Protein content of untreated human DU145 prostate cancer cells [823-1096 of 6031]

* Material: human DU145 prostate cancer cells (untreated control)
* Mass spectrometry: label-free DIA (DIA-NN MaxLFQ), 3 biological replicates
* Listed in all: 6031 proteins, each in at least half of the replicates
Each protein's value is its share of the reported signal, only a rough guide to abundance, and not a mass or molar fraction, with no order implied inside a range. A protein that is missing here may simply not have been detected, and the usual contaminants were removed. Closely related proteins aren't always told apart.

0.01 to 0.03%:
AAMP; ACADM; ACIN1; ACO2; ACOT13; ACTR2; ADAM9; ADSL.
AHNAK2; AIMP1; AIMP2; AKR7A2; ALDH1B1; ALDH2; ALDH9A1; ALYREF.
AP2M1; AP2S1; APEH; ARCN1; ARF4; ARHGAP5; ARHGEF2; ARPC1B.
ARPC5; ARPC5L; ATAD3B/ATAD3A; ATP5MF; ATXN10; BCCIP; BCL2L13; BRIX1.
C11orf68; CARS1; CCAR2; CCDC6; CD151; CD44; CDC42BPB; CEPT1.
CHD4; CISD2; CKAP5; CLNS1A; CLTA; CNBP; COMT; COPZ1.
CORO1B; CPD; CPSF6; CRYZ; CSDE1; CSNK2A1; CTNNA2/CTNNA1; CTNNB1.
CTPS1; CYFIP1; DAZAP1; DDX23; DDX42; DERL1; DHCR24; DIAPH1.
DLAT; DLD; DNAJA2; DNAJB11; DNAJC7; DNM1L; DNM2; DPM1.
DPP3; DPP9; DRAP1; DSG2; ECPAS; EHD2; EHD4; EIF3J.
EIF3M; EIF5B; ELAC2; ELOB; EMG1; ERAP1; ERP44; ESD.
ETFB; EXOSC2; F11R; FAM120A; FAM98A; FARSA; FDFT1; FKBP8.
FLII; FXR1; GBF1; GCLM; GFM1; GFPT1; GLOD4; GNAS.
GNB1; GNPDA1; GOLGA1; GOLT1B; GPRC5A; GRPEL1; GRWD1; GSDMD.
GTF2I; GTPBP4; HDLBP; HECTD1; HINT2; HLA-B; HMGCS1; HP1BP3.
HSPA14; IDH3A; IDI1; IL18; ISOC1; ITGA2; KIF5B; KPNA5/KPNA6/KPNA1.
KPNA6; LARP1; LBR; LIMA1; LONP1; MAD2L1; MAP2K1; MBNL1.
MCTS1; ME1; METAP2; MRPS34; MTCH2; MTREX; MVP; MYADM.
NAP1L4; NAT10; NCSTN; NDUFA13; NDUFB10; NDUFS2; NDUFS3; NDUFV2.
NIBAN2; NOC3L; NOP2; NPLOC4; NRAS/KRAS; NSF; NUP107; NUP205.
NXN; OCIAD1; OSBP; P4HA2; PABPN1; PADI2; PDCD10; PDCD6.
PDHA1; PFKL; PGLS; PGRMC2; PICALM; PLAU; PPM1G; PPP1CA.
PPP1CB; PPP1R12A; PPP2CA; PRKAR1A; PROCR; PRPF4; PRPF40A; PRPF8.
PSAP; PSMD4; PSMD6; PSMG1; PSPH; PTDSS1; PYCR1; QNG1.
RAB13; RBM3; RCC1; RELA; REXO2; RFC4; RFC5; RO60.
RPL10; RPL37A; RRM1; RTCB; RTRAF; SAFB; SAMM50; SART3.
SBDS; SCCPDH; SCO1; SDHA; SEC23A; SEMA4B; SEPTIN10; SF1.
SFXN3; SGTA; SH3GL1; SLC25A11; SLC35B2; SMARCA5; SMC4; SMURF1.
SMYD5; SNRPF; SOD2; SRI; SRM; SRP14; SRP54; SSB.
STRAP; STT3B; SWAP70; TAP1; TAX1BP3; TBCB; TFG; THRAP3.
TIMM50; TJP1; TM9SF3; TM9SF4; TMEM97; TMOD3; TMPO; TOMM34.
TOMM40; TPD52; TPR; TRA2A; TRAM1; TRMT112; TSN; TSR1.
TUBAL3/TUBA4A/TUBA1C/…; TWF2; TXNDC12; TYMS; UBA2; UBA6; UBE2M; UBE2V2.
UBLCP1; UFC1; UGGT1; UQCR10; UQCRC2; UROD; USO1; VBP1.
VKORC1; WASHC5.